## Toxoplasma gondii TGGT1_214750, RAP domain-containing protein

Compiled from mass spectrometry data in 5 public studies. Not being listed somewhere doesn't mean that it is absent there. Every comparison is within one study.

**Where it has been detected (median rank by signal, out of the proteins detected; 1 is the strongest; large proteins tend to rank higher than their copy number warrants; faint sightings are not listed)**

tachyzoites — #1100 of 4400 (3 studies, 680 to 1300)
cultured cells — #1600 of 2600 (1 study)

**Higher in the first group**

1% oxygen vs 21% oxygen, in parasites with wild-type TgPRO — Toxoplasma gondii tachyzoites (RH dKU80 background) complemented with TgPRO, grown in human fibroblasts and isolated — 1.4x (n=3)